## Leaf proteome of Passiflora setacea 72 hours after CABMV inoculation [1-116 of 466]

Leaves of the wild passion fruit Passiflora setacea, described as resistant to cowpea aphid-borne mosaic virus (CABMV), were collected 72 hours after inoculation with the virus. CABMV is a potyvirus that causes woodiness disease in cultivated passion fruit. Proteins were identified against sequences of poplar (Populus trichocarpa), a relative in the same plant order.

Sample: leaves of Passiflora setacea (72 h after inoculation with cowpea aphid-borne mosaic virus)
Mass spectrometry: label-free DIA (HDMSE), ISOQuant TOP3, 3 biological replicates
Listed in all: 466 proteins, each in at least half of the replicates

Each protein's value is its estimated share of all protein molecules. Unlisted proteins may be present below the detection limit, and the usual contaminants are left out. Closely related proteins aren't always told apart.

{"rank": 1, "gene": "rbcL", "accession": "A0A0A0V020", "description": "Ribulose bisphosphate carboxylase large chain", "share (ppm)": 57000}
{"rank": 2, "gene": "POPTR_010G200500v3", "accession": "A0A2K1YX75", "description": "Uncharacterized protein", "share (ppm)": 30000}
{"rank": 3, "gene": "POPTR_011G079500v3", "accession": "B9I107", "description": "Chlorophyll a-b binding protein, chloroplastic", "share (ppm)": 20000}
{"rank": 4, "gene": "POPTR_005G130400v3", "accession": "A0A2K2AG40", "description": "Uncharacterized protein", "share (ppm)": 17000}
{"rank": 5, "gene": "POPTR_014G165100v3", "accession": "B9IAR5", "description": "Chlorophyll a-b binding protein, chloroplastic", "share (ppm)": 16000}
{"rank": 6, "gene": "psaC", "accession": "A0A0A0V061", "description": "Photosystem I iron-sulfur center", "share (ppm)": 15000}
{"rank": 7, "gene": "POPTR_010G171500v3", "accession": "B9HY29", "description": "Phosphoglycerate kinase", "share (ppm)": 15000}
{"rank": 8, "gene": "atpB", "accession": "A4GYR7", "description": "ATP synthase subunit beta, chloroplastic", "share (ppm)": 14000}
{"rank": 9, "gene": "POPTR_007G015500v3", "accession": "B9HFI4", "description": "Fructose-bisphosphate aldolase", "share (ppm)": 14000}
{"rank": 10, "gene": "POPTR_013G142800v3", "accession": "A0A2K1Y5M6", "description": "ATP synthase subunit alpha, mitochondrial", "share (ppm)": 13000}
{"rank": 11, "gene": "POPTR_001G309500v3", "accession": "A0A2K2C6F2", "description": "Uncharacterized protein", "share (ppm)": 13000}
{"rank": 12, "gene": "POPTR_009G015400v3", "accession": "A0A2K1Z172", "description": "Uncharacterized protein", "share (ppm)": 12000}
{"rank": 13, "gene": "POPTR_002G189300v3", "accession": "B9GSZ2", "description": "Chlorophyll a-b binding protein, chloroplastic", "share (ppm)": 12000}
{"rank": 14, "gene": "POPTR_012G088200v3", "accession": "A0A2K1YB03", "description": "Cell division cycle protein 48 homolog", "share (ppm)": 11000}
{"rank": 15, "gene": "psbD", "accession": "A4GYQ4", "description": "Photosystem II D2 protein", "share (ppm)": 11000}
{"rank": 16, "gene": "POPTR_002G055700v3", "accession": "A9PGP9", "description": "23 kDa subunit of oxygen evolving system of photosystem II", "share (ppm)": 11000}
{"rank": 17, "gene": "psbC", "accession": "A0A0A0UYQ3", "description": "Photosystem II CP43 reaction center protein", "share (ppm)": 11000}
{"rank": 18, "gene": "A9PAB9", "accession": "A9PAB9", "description": "thioredoxin-dependent peroxiredoxin", "share (ppm)": 10000}
{"rank": 19, "gene": "A9PF03", "accession": "A9PF03", "description": "Glyceraldehyde-3-phosphate dehydrogenase", "share (ppm)": 9700}
{"rank": 20, "gene": "POPTR_008G058500v3", "accession": "A0A2K1ZCI2", "description": "Ribulose bisphosphate carboxylase/oxygenase activase, chloroplastic", "share (ppm)": 9400}
{"rank": 21, "gene": "psbB", "accession": "A4GYT7", "description": "Photosystem II CP47 reaction center protein", "share (ppm)": 9400}
{"rank": 22, "gene": "POPTR_018G086700v3", "accession": "A0A2K1WY16", "description": "Malic enzyme", "share (ppm)": 9200}
{"rank": 23, "gene": "POPTR_004G102500v3", "accession": "A0A2K2ASN9", "description": "Uncharacterized protein", "share (ppm)": 9200}
{"rank": 24, "gene": "POPTR_014G172400v3", "accession": "A9PE75", "description": "Chlorophyll a-b binding protein, chloroplastic", "share (ppm)": 8800}
{"rank": 25, "gene": "psaB", "accession": "A0A0A0UXZ8", "description": "Photosystem I P700 chlorophyll a apoprotein A2", "share (ppm)": 7700}
{"rank": 26, "gene": "psbA", "accession": "A0A0A0UXY4", "description": "Photosystem II protein D1", "share (ppm)": 7600}
{"rank": 27, "gene": "POPTR_004G182000v3", "accession": "B9H1P7", "description": "Chitin-binding type-1 domain-containing protein", "share (ppm)": 7500}
{"rank": 28, "gene": "POPTR_001G348900v3", "accession": "A0A2K2C8H8", "description": "Carbonic anhydrase", "share (ppm)": 7300}
{"rank": 29, "gene": "POPTR_005G206700v3", "accession": "A0A2K2AJR2", "description": "Uncharacterized protein", "share (ppm)": 7100}
{"rank": 30, "gene": "POPTR_010G029100v3", "accession": "B9HY85", "description": "Glutamine synthetase", "share (ppm)": 6900}
{"rank": 31, "gene": "POPTR_005G154600v3", "accession": "A0A2K2AH68", "description": "ATP synthase subunit alpha", "share (ppm)": 6600}
{"rank": 32, "gene": "POPTR_010G071000v3", "accession": "A0A2K1YQ82", "description": "Malate dehydrogenase", "share (ppm)": 6200}
{"rank": 33, "gene": "POPTR_002G007100v3", "accession": "A0A2K2BBG2", "description": "Glyceraldehyde-3-phosphate dehydrogenase", "share (ppm)": 6200}
{"rank": 34, "gene": "POPTR_013G148900v3", "accession": "B9I6H7", "description": "Cytochrome b6-f complex iron-sulfur subunit", "share (ppm)": 6200}
{"rank": 35, "gene": "POPTR_001G394400v3", "accession": "A9PFI8", "description": "(S)-2-hydroxy-acid oxidase", "share (ppm)": 6100}
{"rank": 36, "gene": "POPTR_013G102100v3", "accession": "A9P8D8", "description": "Glutaredoxin-dependent peroxiredoxin", "share (ppm)": 6100}
{"rank": 37, "gene": "POPTR_005G251600v3", "accession": "A0A2K2AMB3", "description": "Catalase", "share (ppm)": 6000}
{"rank": 38, "gene": "POPTR_001G081500v3", "accession": "A9PI20", "description": "Photosystem I reaction center subunit III", "share (ppm)": 6000}
{"rank": 39, "gene": "POPTR_002G146300v3", "accession": "B9GPE7", "description": "transketolase", "share (ppm)": 6000}
{"rank": 40, "gene": "POPTR_010G116600v3", "accession": "B9HWA2", "description": "ATP synthase subunit beta", "share (ppm)": 5800}
{"rank": 41, "gene": "POPTR_008G084500v3", "accession": "B9HI53", "description": "Phosphoglycerate kinase", "share (ppm)": 5800}
{"rank": 42, "gene": "POPTR_001G407100v3", "accession": "B9N576", "description": "Chlorophyll a-b binding protein, chloroplastic", "share (ppm)": 5700}
{"rank": 43, "gene": "POPTR_001G335800v3", "accession": "B9GJB1", "description": "Glyceraldehyde-3-phosphate dehydrogenase", "share (ppm)": 5200}
{"rank": 44, "gene": "POPTR_002G083500v3", "accession": "A9PIG1", "description": "Photosystem II 22 kDa protein, chloroplastic", "share (ppm)": 5200}
{"rank": 45, "gene": "POPTR_009G130100v3", "accession": "A9P8B6", "description": "Peptidyl-prolyl cis-trans isomerase", "share (ppm)": 5000}
{"rank": 46, "gene": "POPTR_006G229300v3", "accession": "B9HDN2", "description": "Glycine cleavage system P protein", "share (ppm)": 4900}
{"rank": 47, "gene": "POPTR_001G110200v3", "accession": "B9GKN8", "description": "Elongation factor Tu", "share (ppm)": 4900}
{"rank": 48, "gene": "POPTR_004G224400v3", "accession": "A0A2K2AYP2", "description": "Uncharacterized protein", "share (ppm)": 4900}
{"rank": 49, "gene": "POPTR_019G063100v3", "accession": "A0A2K1WQJ9", "description": "Chlorophyll a-b binding protein, chloroplastic", "share (ppm)": 4900}
{"rank": 50, "gene": "POPTR_005G112900v3", "accession": "B9MXF5", "description": "Ferredoxin--NADP reductase, chloroplastic", "share (ppm)": 4900}
{"rank": 51, "gene": "POPTR_002G185200v3", "accession": "A0A2K2BKT7", "description": "Peptidyl-prolyl cis-trans isomerase", "share (ppm)": 4800}
{"rank": 52, "gene": "POPTR_013G135500v3", "accession": "B9I5K3", "description": "NADPH-protochlorophyllide oxidoreductase", "share (ppm)": 4700}
{"rank": 53, "gene": "A9PFR8", "accession": "A9PFR8", "description": "Glycoside hydrolase", "share (ppm)": 4600}
{"rank": 54, "gene": "POPTR_003G222400v3", "accession": "A0A2K2BAY5", "description": "Uncharacterized protein", "share (ppm)": 4400}
{"rank": 55, "gene": "POPTR_006G250300v3", "accession": "A0A2K2A7Z7", "description": "GTP-binding nuclear protein", "share (ppm)": 4300}
{"rank": 56, "gene": "POPTR_0021s00380g", "accession": "U7E312", "description": "Aminomethyltransferase", "share (ppm)": 4200}
{"rank": 57, "gene": "POPTR_010G193300v3", "accession": "A9PF94", "description": "Sedoheptulose-1,7-bisphosphatase, chloroplastic", "share (ppm)": 4200}
{"rank": 58, "gene": "POPTR_009G009300v3", "accession": "A0A2K1Z0T4", "description": "Uncharacterized protein", "share (ppm)": 4100}
{"rank": 59, "gene": "POPTR_006G116800v3", "accession": "A9PIJ2", "description": "phosphopyruvate hydratase", "share (ppm)": 4000}
{"rank": 60, "gene": "petA", "accession": "A0A0A0V026", "description": "Cytochrome f", "share (ppm)": 4000}
{"rank": 61, "gene": "POPTR_003G052500v3", "accession": "A9PG57", "description": "Photosystem I reaction center subunit VI", "share (ppm)": 3900}
{"rank": 62, "gene": "POPTR_014G068200v3", "accession": "A0A2K1XRI8", "description": "Uncharacterized protein", "share (ppm)": 3900}
{"rank": 63, "gene": "POPTR_019G038200v3", "accession": "U5FGH5", "description": "Uncharacterized protein", "share (ppm)": 3900}
{"rank": 64, "gene": "POPTR_0274s002001g", "accession": "U7E1N4", "description": "S-adenosylmethionine synthase", "share (ppm)": 3800}
{"rank": 65, "gene": "POPTR_016G106900v3", "accession": "A9PGB1", "description": "fructose-bisphosphatase", "share (ppm)": 3800}
{"rank": 66, "gene": "A9PI11", "accession": "A9PI11", "description": "Photosystem I reaction center subunit II, chloroplastic", "share (ppm)": 3800}
{"rank": 67, "gene": "POPTR_010G218700v3", "accession": "A0A2K1YY83", "description": "Elongation factor 1-alpha", "share (ppm)": 3700}
{"rank": 68, "gene": "POPTR_008G056300v3", "accession": "A0A2K1ZCD3", "description": "Uncharacterized protein", "share (ppm)": 3700}
{"rank": 69, "gene": "POPTR_007G057200v3", "accession": "A0A2K1ZPX2", "description": "Ferredoxin--NADP reductase, chloroplastic", "share (ppm)": 3600}
{"rank": 70, "gene": "POPTR_014G140500v3", "accession": "A0A2K1XVE4", "description": "Glyceraldehyde-3-phosphate dehydrogenase", "share (ppm)": 3600}
{"rank": 71, "gene": "POPTR_011G162500v3", "accession": "B9N5R3", "description": "Tubulin beta chain", "share (ppm)": 3500}
{"rank": 72, "gene": "POPTR_010G089400v3", "accession": "A0A2K1YR52", "description": "Uncharacterized protein", "share (ppm)": 3500}
{"rank": 73, "gene": "POPTR_006G165700v3", "accession": "A9P9U1", "description": "Fructose-bisphosphate aldolase", "share (ppm)": 3400}
{"rank": 74, "gene": "POPTR_005G186800v3", "accession": "A9PEM7", "description": "Thioredoxin domain-containing protein", "share (ppm)": 3400}
{"rank": 75, "gene": "POPTR_002G053000v3", "accession": "B9GSN8", "description": "NAD-dependent epimerase/dehydratase domain-containing protein", "share (ppm)": 3300}
{"rank": 76, "gene": "POPTR_001G134000v3", "accession": "B9MUA4", "description": "Phosphoribulokinase", "share (ppm)": 3300}
{"rank": 77, "gene": "POPTR_009G047700v3", "accession": "A0A2K1Z2V3", "description": "alanine--glyoxylate transaminase", "share (ppm)": 3300}
{"rank": 78, "gene": "POPTR_006G130900v3", "accession": "A9PH67", "description": "Elongation factor 1-alpha", "share (ppm)": 3300}
{"rank": 79, "gene": "POPTR_008G054000v3", "accession": "B9HMG2", "description": "Uncharacterized protein", "share (ppm)": 3200}
{"rank": 80, "gene": "POPTR_009G085100v3", "accession": "A0A2K1Z4X9", "description": "Tubulin alpha chain", "share (ppm)": 3200}
{"rank": 81, "gene": "POPTR_010G055400v3", "accession": "U5FXZ4", "description": "Glyceraldehyde-3-phosphate dehydrogenase", "share (ppm)": 3100}
{"rank": 82, "gene": "POPTR_004G168000v3", "accession": "A9PH17", "description": "Uncharacterized protein", "share (ppm)": 3100}
{"rank": 83, "gene": "atp1", "accession": "A0A0A0UXY0", "description": "ATP synthase subunit alpha", "share (ppm)": 3100}
{"rank": 84, "gene": "POPTR_010G254700v3", "accession": "A0A2K1Z065", "description": "Uncharacterized protein", "share (ppm)": 3100}
{"rank": 85, "gene": "POPTR_004G031500v3", "accession": "A9PFR3", "description": "16 kDa subunit of oxygen evolving system of photosystem II", "share (ppm)": 3100}
{"rank": 86, "gene": "POPTR_018G027600v3", "accession": "A0A2K1WUY4", "description": "Uncharacterized protein", "share (ppm)": 3000}
{"rank": 87, "gene": "POPTR_004G213400v3", "accession": "A0A2K2AY50", "description": "RuBisCO large subunit-binding protein subunit alpha", "share (ppm)": 3000}
{"rank": 88, "gene": "POPTR_008G100000v3", "accession": "A0A2K1YUE7", "description": "Uncharacterized protein", "share (ppm)": 3000}
{"rank": 89, "gene": "POPTR_018G020600v3", "accession": "A0A2K1WUH9", "description": "NADP-dependent glyceraldehyde-3-phosphate dehydrogenase", "share (ppm)": 2900}
{"rank": 90, "gene": "POPTR_006G137500v3", "accession": "B9HAD0", "description": "Peroxiredoxin Q, chloroplastic", "share (ppm)": 2900}
{"rank": 91, "gene": "POPTR_008G041000v3", "accession": "A0A2K1ZBG6", "description": "Chlorophyll a-b binding protein, chloroplastic", "share (ppm)": 2900}
{"rank": 92, "gene": "POPTR_005G209500v3", "accession": "A0A2K2AJY2", "description": "NAD-dependent epimerase/dehydratase domain-containing protein", "share (ppm)": 2800}
{"rank": 93, "gene": "A9PGD4", "accession": "A9PGD4", "description": "Chlorophyll a-b binding protein, chloroplastic", "share (ppm)": 2800}
{"rank": 94, "gene": "POPTR_019G042600v3", "accession": "A0A2K1WPE9", "description": "Uncharacterized protein", "share (ppm)": 2800}
{"rank": 95, "gene": "POPTR_015G110000v3", "accession": "A0A2K1XLF2", "description": "Clp R domain-containing protein", "share (ppm)": 2700}
{"rank": 96, "gene": "POPTR_001G069100v3", "accession": "A9P8F6", "description": "40S ribosomal protein S27", "share (ppm)": 2700}
{"rank": 97, "gene": "POPTR_013G004100v3", "accession": "A0A2K1XYS2", "description": "S-adenosylmethionine synthase", "share (ppm)": 2700}
{"rank": 98, "gene": "POPTR_001G002500v3", "accession": "A9PF58", "description": "RuBisCO large subunit-binding protein subunit beta, chloroplastic", "share (ppm)": 2600}
{"rank": 99, "gene": "POPTR_005G010300v3", "accession": "A0A2K2AA07", "description": "Uncharacterized protein", "share (ppm)": 2600}
{"rank": 100, "gene": "POPTR_016G036900v3", "accession": "A0A2K1XA99", "description": "Uncharacterized protein", "share (ppm)": 2600}
{"rank": 101, "gene": "POPTR_006G086800v3", "accession": "B9HBN0", "description": "NAD(P)-binding domain-containing protein", "share (ppm)": 2600}
{"rank": 102, "gene": "POPTR_002G141700v3", "accession": "B9GPA3", "description": "Malate dehydrogenase", "share (ppm)": 2600}
{"rank": 103, "gene": "POPTR_004G065200v3", "accession": "B9H2B3", "description": "(S)-2-hydroxy-acid oxidase", "share (ppm)": 2500}
{"rank": 104, "gene": "POPTR_001G403300v3", "accession": "A0A2K2CBC6", "description": "NADPH-protochlorophyllide oxidoreductase", "share (ppm)": 2500}
{"rank": 105, "gene": "POPTR_016G086500v3", "accession": "A0A2K1XCV4", "description": "Uncharacterized protein", "share (ppm)": 2500}
{"rank": 106, "gene": "POPTR_008G126600v3", "accession": "A0A2K1ZG69", "description": "Uncharacterized protein", "share (ppm)": 2400}
{"rank": 107, "gene": "POPTR_010G045100v3", "accession": "B9HTU4", "description": "Aminotransferase class I/classII large domain-containing protein", "share (ppm)": 2400}
{"rank": 108, "gene": "POPTR_011G096300v3", "accession": "A0A2K1YHX7", "description": "Malate dehydrogenase", "share (ppm)": 2400}
{"rank": 109, "gene": "POPTR_013G040600v3", "accession": "A0A2K1Y0Q9", "description": "NAD-dependent epimerase/dehydratase domain-containing protein", "share (ppm)": 2400}
{"rank": 110, "gene": "POPTR_008G063800v3", "accession": "A0A2K1ZCS4", "description": "Sedoheptulose-1,7-bisphosphatase, chloroplastic", "share (ppm)": 2400}
{"rank": 111, "gene": "POPTR_001G034400v3", "accession": "A9P8T1", "description": "NAC-A/B domain-containing protein", "share (ppm)": 2400}
{"rank": 112, "gene": "POPTR_016G136100v3", "accession": "A0A2K1XF74", "description": "Uncharacterized protein", "share (ppm)": 2400}
{"rank": 113, "gene": "POPTR_008G002900v3", "accession": "U5G6W7", "description": "Serine hydroxymethyltransferase", "share (ppm)": 2400}
{"rank": 114, "gene": "POPTR_004G014800v3", "accession": "B9H1A7", "description": "F-ATPase gamma subunit", "share (ppm)": 2400}
{"rank": 115, "gene": "POPTR_001G471900v3", "accession": "A9PHN7", "description": "Photosystem I reaction center subunit V, chloroplastic", "share (ppm)": 2400}
{"rank": 116, "gene": "A9PCX3", "accession": "A9PCX3", "description": "Serine hydroxymethyltransferase", "share (ppm)": 2400}

Photosynthesis proteins lead the list, including RuBisCO, light-harvesting proteins, photosystem subunits and carbonic anhydrase. A chitin-binding type-1 domain protein also ranks among the abundant proteins; this hevein-like domain is typical of pathogenesis-related defence proteins.